PFKL, ATP-dependent 6-phosphofructokinase in Chlorocebus sabaeus [A0A0D9R639]

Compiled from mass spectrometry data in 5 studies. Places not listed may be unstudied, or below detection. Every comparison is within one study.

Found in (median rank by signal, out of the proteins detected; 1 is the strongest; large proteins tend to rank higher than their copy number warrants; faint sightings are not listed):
  Vero E6 cells (Chlorocebus sabaeus with Severe acute respiratory syndrome coronavirus 2)  rank 850 of 4300 (4 studies, 540 to 1900)
  COS-7 cells  rank 1300 of 7900 (1 study)
  Vero E6 cells  rank 1200 of 5100 (2 studies, 420 to 2000)